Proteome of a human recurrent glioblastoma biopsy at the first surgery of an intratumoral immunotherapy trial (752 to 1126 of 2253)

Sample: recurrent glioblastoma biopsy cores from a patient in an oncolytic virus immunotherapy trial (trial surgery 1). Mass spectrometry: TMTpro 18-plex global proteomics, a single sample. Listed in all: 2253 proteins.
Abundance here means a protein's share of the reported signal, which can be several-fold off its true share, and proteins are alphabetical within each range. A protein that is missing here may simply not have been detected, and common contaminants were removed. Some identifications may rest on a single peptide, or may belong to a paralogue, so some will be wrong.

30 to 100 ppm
gene name,protein id,name
ABAT,P80404,"4-aminobutyrate aminotransferase, mitochondrial"
ABLIM1,O14639,Actin-binding LIM protein 1
ACAA1,P09110,"3-ketoacyl-CoA thiolase, peroxisomal"
ACP1,P24666,Low molecular weight phosphotyrosine protein phosphatase
AFM,P43652,Afamin
AGT,P01019,Angiotensinogen
AHCY,P23526,Adenosylhomocysteinase
AIF1,P55008,Allograft inflammatory factor 1
AIFM1,O95831,"Apoptosis-inducing factor 1, mitochondrial"
ALDH1A1,P00352,Aldehyde dehydrogenase 1A1
ALDH1L1,O75891,Cytosolic 10-formyltetrahydrofolate dehydrogenase
ALDH3A2,P51648,Aldehyde dehydrogenase family 3 member A2
ANP32B,Q92688,Acidic leucine-rich nuclear phosphoprotein 32 family member B
ANXA3,P12429,Annexin A3
AP2B1,P63010,AP-2 complex subunit beta
APEH,P13798,Acylamino-acid-releasing enzyme
APEX1,P27695,DNA repair nuclease/redox regulator APEX1
APLP1,P51693,Amyloid beta precursor like protein 1
APOL2,Q9BQE5,Apolipoprotein L2
APRT,P07741,Adenine phosphoribosyltransferase
AQP1,P29972,Aquaporin-1
ARHGAP1,Q07960,Rho GTPase-activating protein 1
ARHGDIB,P52566,Rho GDP-dissociation inhibitor 2
ARL6IP1,Q15041,ADP-ribosylation factor-like protein 6-interacting protein 1
ARL6IP5,O75915,PRA1 family protein 3
ARPC5L,Q9BPX5,Actin-related protein 2/3 complex subunit 5-like protein
ARPP19,P56211,cAMP-regulated phosphoprotein 19
ASAH1,Q13510,Acid ceramidase
ATL3,Q6DD88,Atlastin-3
ATOX1,O00244,Copper transport protein ATOX1
ATP2A2,P16615,Sarcoplasmic/endoplasmic reticulum calcium ATPase 2
ATP2B4,P23634,Plasma membrane calcium-transporting ATPase 4
ATP5ME,P56385,"ATP synthase F(0) complex subunit e, mitochondrial"
ATP5MG,O75964,"ATP synthase F(0) complex subunit g, mitochondrial"
ATP6V0A1,Q93050,V-type proton ATPase 116 kDa subunit a 1
ATP6V0D1,P61421,V-type proton ATPase subunit d 1
ATP6V1G1,O75348,V-type proton ATPase subunit G 1
AZU1,P20160,Azurocidin
BCAP29,Q9UHQ4,B-cell receptor-associated protein 29
BPGM,P07738,Bisphosphoglycerate mutase
C1QC,P02747,Complement C1q subcomponent subunit C
C4A,P0C0L4,Complement C4-A
C9,P02748,Complement component C9
CACYBP,Q9HB71,Calcyclin-binding protein
CAPNS1,P04632,Calpain small subunit 1
CAPZA1,P52907,F-actin-capping protein subunit alpha-1
CARNS1,A5YM72,Carnosine synthase 1
CC2D1B,Q5T0F9,Coiled-coil and C2 domain-containing protein 1B
CCDC124,Q96CT7,Coiled-coil domain-containing protein 124
CD81,P60033,CD81 antigen
CD82,P27701,CD82 antigen
CDC42EP1,Q00587,Cdc42 effector protein 1
CDH2,P19022,Cadherin-2
CHCHD6,Q9BRQ6,MICOS complex subunit MIC25
CHI3L1,P36222,Chitinase-3-like protein 1
CHL1,O00533,Neural cell adhesion molecule L1-like protein
CHMP1A,Q9HD42,Charged multivesicular body protein 1a
CHMP5,Q9NZZ3,Charged multivesicular body protein 5
CIRBP,Q14011,Cold-inducible RNA-binding protein
CLASP2,O75122,CLIP-associating protein 2
CMAS,Q8NFW8,N-acylneuraminate cytidylyltransferase
CNBP,P62633,CCHC-type zinc finger nucleic acid binding protein
CNTN2,Q02246,Contactin-2
CORO1B,Q9BR76,Coronin-1B
CORO7,P57737,Coronin-7
COX6B1,P14854,Cytochrome c oxidase subunit 6B1
COX6C,P09669,Cytochrome c oxidase subunit 6C
COX7C,P15954,"Cytochrome c oxidase subunit 7C, mitochondrial"
CPM,P14384,Carboxypeptidase M
CPNE3,O75131,Copine-3
CPNE6,O95741,Copine-6
CRKL,P46109,Crk-like protein
CRYM,Q14894,Ketimine reductase mu-crystallin
CTNND2,Q9UQB3,Catenin delta-2
CTSG,P08311,Cathepsin G
CTSZ,Q9UBR2,Cathepsin Z
CYB5R1,Q9UHQ9,NADH-cytochrome b5 reductase 1
CYC1,P08574,"Cytochrome c1, heme protein, mitochondrial"
CYP27A1,Q02318,"Sterol 26-hydroxylase, mitochondrial"
DBI,P07108,Acyl-CoA-binding protein
DBN1,Q16643,Drebrin
DCLK1,O15075,Serine/threonine-protein kinase DCLK1
DCTN3,O75935,Dynactin subunit 3
DCTN4,Q9UJW0,Dynactin subunit 4
DDX1,Q92499,ATP-dependent RNA helicase DDX1
DDX17,Q92841,Probable ATP-dependent RNA helicase DDX17
DDX5,P17844,Probable ATP-dependent RNA helicase DDX5
DHX9,Q08211,ATP-dependent RNA helicase A
DMTN,Q08495,Dematin
DNAJC6,O75061,Auxilin
DPM1,O60762,Dolichol-phosphate mannosyltransferase subunit 1
DPP3,Q9NY33,Dipeptidyl peptidase 3
DTNA,Q9Y4J8,Dystrobrevin alpha
DYNC1LI1,Q9Y6G9,Cytoplasmic dynein 1 light intermediate chain 1
ECH1,Q13011,"Delta(3,5)-Delta(2,4)-dienoyl-CoA isomerase, mitochondrial"
EEF1A2,Q05639,Elongation factor 1-alpha 2
EEF1D,P29692,Elongation factor 1-delta
EHD1,Q9H4M9,EH domain-containing protein 1
EIF3G,O75821,Eukaryotic translation initiation factor 3 subunit G
EIF3J,O75822,Eukaryotic translation initiation factor 3 subunit J
ELOC,Q15369,Elongin-C
EPB41,P11171,Protein 4.1
EPB41L1,Q9H4G0,Band 4.1-like protein 1
EPB42,P16452,Protein 4.2
EPDR1,Q9UM22,Mammalian ependymin-related protein 1
EPHX1,P07099,Epoxide hydrolase 1
EPN1,Q9Y6I3,Epsin-1
FASN,P49327,Fatty acid synthase
FAU,P62861,Ubiquitin-like FUBI-ribosomal protein eS30 fusion protein
FBLN1,P23142,Fibulin-1
FBXO2,Q9UK22,F-box only protein 2
FKBP1A,P62942,Peptidyl-prolyl cis-trans isomerase FKBP1A
FKBP3,Q00688,Peptidyl-prolyl cis-trans isomerase FKBP3
FKBP4,Q02790,Peptidyl-prolyl cis-trans isomerase FKBP4
FOLH1,Q04609,Glutamate carboxypeptidase 2
FUS,P35637,RNA-binding protein FUS
GABARAP,O95166,Gamma-aminobutyric acid receptor-associated protein
GANAB,Q14697,Neutral alpha-glucosidase AB
GATD1,Q8NB37,Glutamine amidotransferase-like class 1 domain-containing protein 1
GBP1,P32455,Guanylate-binding protein 1
GDA,Q9Y2T3,Guanine deaminase
GET3,O43681,ATPase GET3
GGCT,O75223,Gamma-glutamylcyclotransferase
GLO1,Q04760,Lactoylglutathione lyase
GLS,O94925,"Glutaminase kidney isoform, mitochondrial"
GNAI1,P63096,Guanine nucleotide-binding protein G(i) subunit alpha-1
GNB2,P62879,Guanine nucleotide-binding protein G(I)/G(S)/G(T) subunit beta-2
GNG12,Q9UBI6,Guanine nucleotide-binding protein G(I)/G(S)/G(O) subunit gamma-12
GNPDA1,P46926,Glucosamine-6-phosphate deaminase 1
GPD2,P43304,"Glycerol-3-phosphate dehydrogenase, mitochondrial"
GPM6A,P51674,Neuronal membrane glycoprotein M6-a
GPNMB,Q14956,Transmembrane glycoprotein NMB
GPRC5B,Q9NZH0,G-protein coupled receptor family C group 5 member B
GRB2,P62993,Growth factor receptor-bound protein 2
GRHPR,Q9UBQ7,Glyoxylate reductase/hydroxypyruvate reductase
GRPEL1,Q9HAV7,"GrpE protein homolog 1, mitochondrial"
GSS,P48637,Glutathione synthetase
GSTK1,Q9Y2Q3,Glutathione S-transferase kappa 1
GSTT1,P30711,Glutathione S-transferase theta-1
HAPLN2,Q9GZV7,Hyaluronan and proteoglycan link protein 2
HBG1,P69891,Hemoglobin subunit gamma-1
HEBP1,Q9NRV9,Heme-binding protein 1
HIBADH,P31937,"3-hydroxyisobutyrate dehydrogenase, mitochondrial"
HLA-A,P04439,"HLA class I histocompatibility antigen, A alpha chain"
HLA-DRA,P01903,"HLA class II histocompatibility antigen, DR alpha chain"
HMGN1,P05114,Non-histone chromosomal protein HMG-14
HMOX1,P09601,Heme oxygenase 1
HMOX2,P30519,Heme oxygenase 2
HNMT,P50135,Histamine N-methyltransferase
HNRNPH3,P31942,Heterogeneous nuclear ribonucleoprotein H3
HNRNPR,O43390,Heterogeneous nuclear ribonucleoprotein R
HSPB8,Q9UJY1,Heat shock protein beta-8
HTATIP2,Q9BUP3,Protein HTATIP2
HUWE1,Q7Z6Z7,E3 ubiquitin-protein ligase HUWE1
IDH3B,O43837,"Isocitrate dehydrogenase [NAD] subunit beta, mitochondrial"
IFI30,P13284,Gamma-interferon-inducible lysosomal thiol reductase
IFIT3,O14879,Interferon-induced protein with tetratricopeptide repeats 3
IGHA7,P0DOX7,Immunoglobulin kappa light chain
IGKV4-1,P06312,Immunoglobulin kappa variable 4-1
ILF3,Q12906,Interleukin enhancer-binding factor 3
ISG15,P05161,Ubiquitin-like protein ISG15
IST1,P53990,IST1 homolog
ITGAM,P11215,Integrin alpha-M
ITGB1,P05556,Integrin beta-1
KBTBD11,O94819,Kelch repeat and BTB domain-containing protein 11
KCTD12,Q96CX2,BTB/POZ domain-containing protein KCTD12
KHSRP,Q92945,Far upstream element-binding protein 2
KIF21A,Q7Z4S6,Kinesin-like protein KIF21A
KIF5C,O60282,Kinesin heavy chain isoform 5C
KLC1,Q07866,Kinesin light chain 1
LAMB2,P55268,Laminin subunit beta-2
LETM1,O95202,Mitochondrial proton/calcium exchanger protein
LGMN,Q99538,Legumain
LHPP,Q9H008,Phospholysine phosphohistidine inorganic pyrophosphate phosphatase
LPA,P08519,Apolipoprotein(a)
LRP1,Q07954,Prolow-density lipoprotein receptor-related protein 1
LRRC59,Q96AG4,Leucine-rich repeat-containing protein 59
LSP1,P33241,Lymphocyte-specific protein 1
LTA4H,P09960,Leukotriene A-4 hydrolase
LYZ,P61626,Lysozyme C
LZTFL1,Q9NQ48,Leucine zipper transcription factor-like protein 1
MACROH2A1,O75367,Core histone macro-H2A.1
MANF,P55145,Mesencephalic astrocyte-derived neurotrophic factor
MAP3K3,Q99759,Mitogen-activated protein kinase kinase kinase 3
MAP7D1,Q3KQU3,MAP7 domain-containing protein 1
MAPK3,P27361,Mitogen-activated protein kinase 3
MCAM,P43121,Cell surface glycoprotein MUC18
MPI,P34949,Mannose-6-phosphate isomerase
MT-CO2,P00403,Cytochrome c oxidase subunit 2
MTDH,Q86UE4,Protein LYRIC
MX1,P20591,Interferon-induced GTP-binding protein Mx1
MYO5A,Q9Y4I1,Unconventional myosin-Va
MYO6,Q9UM54,Unconventional myosin-VI
MYO9B,Q13459,Unconventional myosin-IXb
NADK2,Q4G0N4,"NAD kinase 2, mitochondrial"
NAPA,P54920,Alpha-soluble NSF attachment protein
NAXD,Q8IW45,ATP-dependent (S)-NAD(P)H-hydrate dehydratase
NCALD,P61601,Neurocalcin-delta
NDUFA4,O00483,Cytochrome c oxidase subunit NDUFA4
NDUFA8,P51970,NADH dehydrogenase [ubiquinone] 1 alpha subcomplex subunit 8
NDUFA9,Q16795,"NADH dehydrogenase [ubiquinone] 1 alpha subcomplex subunit 9, mitochondrial"
NDUFB10,O96000,NADH dehydrogenase [ubiquinone] 1 beta subcomplex subunit 10
NDUFB4,O95168,NADH dehydrogenase [ubiquinone] 1 beta subcomplex subunit 4
NDUFB7,P17568,NADH dehydrogenase [ubiquinone] 1 beta subcomplex subunit 7
NDUFS1,P28331,"NADH-ubiquinone oxidoreductase 75 kDa subunit, mitochondrial"
NDUFS2,O75306,"NADH dehydrogenase [ubiquinone] iron-sulfur protein 2, mitochondrial"
NDUFS3,O75489,"NADH dehydrogenase [ubiquinone] iron-sulfur protein 3, mitochondrial"
NDUFV1,P49821,"NADH dehydrogenase [ubiquinone] flavoprotein 1, mitochondrial"
NEBL,O76041,Nebulette
NHERF2,Q15599,Na(+)/H(+) exchange regulatory cofactor NHE-RF2
NIF3L1,Q9GZT8,NIF3-like protein 1
NINJ2,Q9NZG7,Ninjurin-2
NONO,Q15233,Non-POU domain-containing octamer-binding protein
NPTX1,Q15818,Neuronal pentraxin-1
OGDH,Q02218,2-oxoglutarate dehydrogenase complex component E1
OPA1,O60313,"Dynamin-like GTPase OPA1, mitochondrial"
ORM1,P02763,Alpha-1-acid glycoprotein 1
OXR1,Q8N573,Oxidation resistance protein 1
PAFAH1B1,P43034,Platelet-activating factor acetylhydrolase IB subunit beta
PAFAH1B3,Q15102,Platelet-activating factor acetylhydrolase IB subunit alpha1
PAICS,P22234,Bifunctional phosphoribosylaminoimidazole carboxylase/phosphoribosylaminoimidazole succinocarboxamide synthetase
PAK2,Q13177,Serine/threonine-protein kinase PAK 2
PALLD,Q8WX93,Palladin
PCYT2,Q99447,Ethanolamine-phosphate cytidylyltransferase
PDHA1,P08559,"Pyruvate dehydrogenase E1 component subunit alpha, somatic form, mitochondrial"
PDHB,P11177,"Pyruvate dehydrogenase E1 component subunit beta, mitochondrial"
PDLIM5,Q96HC4,PDZ and LIM domain protein 5
PFDN2,Q9UHV9,Prefoldin subunit 2
PFKL,P17858,"ATP-dependent 6-phosphofructokinase, liver type"
PGAM1,P18669,Phosphoglycerate mutase 1
PGP,A6NDG6,Glycerol-3-phosphate phosphatase
PGRMC1,O00264,Membrane-associated progesterone receptor component 1
PIN1,Q13526,Peptidyl-prolyl cis-trans isomerase NIMA-interacting 1
PIR,O00625,Pirin
PITPNA,Q00169,Phosphatidylinositol transfer protein alpha isoform
PLEKHO2,Q8TD55,Pleckstrin homology domain-containing family O member 2
PLIN4,Q96Q06,Perilipin-4
PLS3,P13797,Plastin-3
PNPO,Q9NVS9,Pyridoxine-5'-phosphate oxidase
PON1,P27169,Serum paraoxonase/arylesterase 1
PPIL1,Q9Y3C6,Peptidyl-prolyl cis-trans isomerase-like 1
PPP1R7,Q15435,Protein phosphatase 1 regulatory subunit 7
PPP2CB,P62714,Serine/threonine-protein phosphatase 2A catalytic subunit beta isoform
PPP3CA,Q08209,Protein phosphatase 3 catalytic subunit alpha
PRKAR1A,P10644,cAMP-dependent protein kinase type I-alpha regulatory subunit
PRKCA,P17252,Protein kinase C alpha type
PRKCG,P05129,Protein kinase C gamma type
PRRT2,Q7Z6L0,Proline-rich transmembrane protein 2
PSAP,P07602,Prosaposin
PSMA1,P25786,Proteasome subunit alpha type-1
PSMA2,P25787,Proteasome subunit alpha type-2
PSMA4,P25789,Proteasome subunit alpha type-4
PSMA6,P60900,Proteasome subunit alpha type-6
PSMA7,O14818,Proteasome subunit alpha type-7
PSMB2,P49721,Proteasome subunit beta type-2
PSMB7,Q99436,Proteasome subunit beta type-7
PSMC3,P17980,26S proteasome regulatory subunit 6A
PSMC5,P62195,26S proteasome regulatory subunit 8
PSMD1,Q99460,26S proteasome non-ATPase regulatory subunit 1
PSMD4,P55036,26S proteasome non-ATPase regulatory subunit 4
PSME2,Q9UL46,Proteasome activator complex subunit 2
PTBP1,P26599,Polypyrimidine tract-binding protein 1
PTPRC,P08575,Receptor-type tyrosine-protein phosphatase C
PURA,Q00577,Transcriptional activator protein Pur-alpha
RAB10,P61026,Ras-related protein Rab-10
RAB2A,P61019,Ras-related protein Rab-2A
RAB5B,P61020,Ras-related protein Rab-5B
RAB5C,P51148,Ras-related protein Rab-5C
RAB6A,P20340,Ras-related protein Rab-6A
RAB6B,Q9NRW1,Ras-related protein Rab-6B
RACK1,P63244,Small ribosomal subunit protein RACK1
RAN,P62826,GTP-binding nuclear protein Ran
RAP1A,P62834,Ras-related protein Rap-1A
RCN1,Q15293,Reticulocalbin-1
RHOB,P62745,Rho-related GTP-binding protein RhoB
RIDA,P52758,2-iminobutanoate/2-iminopropanoate deaminase
RNASE3,P12724,Eosinophil cationic protein
RPL10,P27635,Large ribosomal subunit protein uL16
RPL10A,P62906,Large ribosomal subunit protein uL1
RPL17,P18621,Large ribosomal subunit protein uL22
RPL18,Q07020,Large ribosomal subunit protein eL18
RPL19,P84098,Large ribosomal subunit protein eL19
RPL22,P35268,Large ribosomal subunit protein eL22
RPL29,P47914,Large ribosomal subunit protein eL29
RPL35A,P18077,Large ribosomal subunit protein eL33
RPL37,P61927,Large ribosomal subunit protein eL37
RPL7,P18124,Large ribosomal subunit protein uL30
RPL9,P32969,Large ribosomal subunit protein uL6
RPLP1,P05386,Large ribosomal subunit protein P1
RPLP2,P05387,Large ribosomal subunit protein P2
RPS10,P46783,Small ribosomal subunit protein eS10
RPS18,P62269,Small ribosomal subunit protein uS13
RPS20,P60866,Small ribosomal subunit protein uS10
RPS24,P62847,Small ribosomal subunit protein eS24
RPS6,P62753,Small ribosomal subunit protein eS6
RPS9,P46781,Small ribosomal subunit protein uS4
RSU1,Q15404,Ras suppressor protein 1
RTN3,O95197,Reticulon-3
RTRAF,Q9Y224,"RNA transcription, translation and transport factor protein"
S100A9,P06702,Protein S100-A9
SAA4,P35542,Serum amyloid A-4 protein
SBDS,Q9Y3A5,Ribosome maturation protein SBDS
SCCPDH,Q8NBX0,Saccharopine dehydrogenase-like oxidoreductase
SDHA,P31040,"Succinate dehydrogenase [ubiquinone] flavoprotein subunit, mitochondrial"
SDHB,P21912,"Succinate dehydrogenase [ubiquinone] iron-sulfur subunit, mitochondrial"
SEC14L2,O76054,SEC14-like protein 2
SEC22B,O75396,Vesicle-trafficking protein SEC22b
SERPINB6,P35237,Serpin B6
SERPIND1,P05546,Heparin cofactor 2
SERPINH1,P50454,Serpin H1
SFXN1,Q9H9B4,Sideroflexin-1
SH3GL1,Q99961,Endophilin-A2
SH3KBP1,Q96B97,SH3 domain-containing kinase-binding protein 1
SLC12A2,P55011,Solute carrier family 12 member 2
SLC1A2,P43004,Excitatory amino acid transporter 2
SLC25A11,Q02978,Mitochondrial 2-oxoglutarate/malate carrier protein
SLC25A12,O75746,"Electrogenic aspartate/glutamate antiporter SLC25A12, mitochondrial"
SLC2A1,P11166,"Solute carrier family 2, facilitated glucose transporter member 1"
SLC3A2,P08195,Amino acid transporter heavy chain SLC3A2
SNAP91,O60641,Clathrin coat assembly protein AP180
SNRPD2,P62316,Small nuclear ribonucleoprotein Sm D2
SNU13,P55769,NHP2-like protein 1
SNX1,Q13596,Sorting nexin-1
SNX12,Q9UMY4,Sorting nexin-12
SNX2,O60749,Sorting nexin-2
SORD,Q00796,Sorbitol dehydrogenase
SPARC,P09486,SPARC
SPTBN2,O15020,"Spectrin beta chain, non-erythrocytic 2"
SPTBN4,Q9H254,"Spectrin beta chain, non-erythrocytic 4"
SQOR,Q9Y6N5,"Sulfide:quinone oxidoreductase, mitochondrial"
SRRT,Q9BXP5,Serrate RNA effector molecule homolog
SSB,P05455,Lupus La protein
STAT1,P42224,Signal transducer and activator of transcription 1-alpha/beta
STMN3,Q9NZ72,Stathmin-3
STOM,P27105,Stomatin
STX1A,Q16623,Syntaxin-1A
STX7,O15400,Syntaxin-7
SUB1,P53999,Activated RNA polymerase II transcriptional coactivator p15
SUCLG2,Q96I99,"Succinate--CoA ligase [GDP-forming] subunit beta, mitochondrial"
SV2A,Q7L0J3,Synaptic vesicle glycoprotein 2A
SVIP,Q8NHG7,Small VCP/p97-interacting protein
SYN2,Q92777,Synapsin-2
SYNCRIP,O60506,Heterogeneous nuclear ribonucleoprotein Q
SYNJ1,O43426,Synaptojanin-1
SYP,P08247,Synaptophysin
SYT1,P21579,Synaptotagmin-1
TAX1BP3,O14907,Tax1-binding protein 3
TBC1D8B,Q0IIM8,TBC1 domain family member 8B
TGFBI,Q15582,Transforming growth factor-beta-induced protein ig-h3
TGM2,P21980,Protein-glutamine gamma-glutamyltransferase 2
TJP1,Q07157,Tight junction protein 1
TMED10,P49755,Transmembrane emp24 domain-containing protein 10
TMOD1,P28289,Tropomodulin-1
TMSB4X,P62328,Thymosin beta-4
TMT1B,Q6UX53,Thiol S-methyltransferase TMT1B
TNR,Q92752,Tenascin-R
TOLLIP,Q9H0E2,Toll-interacting protein
TOMM70,O94826,Mitochondrial import receptor subunit TOM70
TP63,Q9H3D4,Tumor protein 63
TRAP1,Q12931,"Heat shock protein 75 kDa, mitochondrial"
TRIM2,Q9C040,Tripartite motif-containing protein 2
TUBB6,Q9BUF5,Tubulin beta-6 chain
TXNDC17,Q9BRA2,Thioredoxin domain-containing protein 17
UBE2V1,Q13404,Ubiquitin-conjugating enzyme E2 variant 1
UFC1,Q9Y3C8,Ubiquitin-fold modifier-conjugating enzyme 1
USO1,O60763,General vesicular transport factor p115
VAMP3,Q15836,Vesicle-associated membrane protein 3
VAPB,O95292,Vesicle-associated membrane protein-associated protein B/C
VASP,P50552,Vasodilator-stimulated phosphoprotein
VPS29,Q9UBQ0,Vacuolar protein sorting-associated protein 29
VPS35,Q96QK1,Vacuolar protein sorting-associated protein 35
VPS4A,Q9UN37,Vacuolar protein sorting-associated protein 4A
WDR72,Q3MJ13,WD repeat-containing protein 72
WFS1,O76024,Wolframin
XRCC5,P13010,X-ray repair cross-complementing protein 5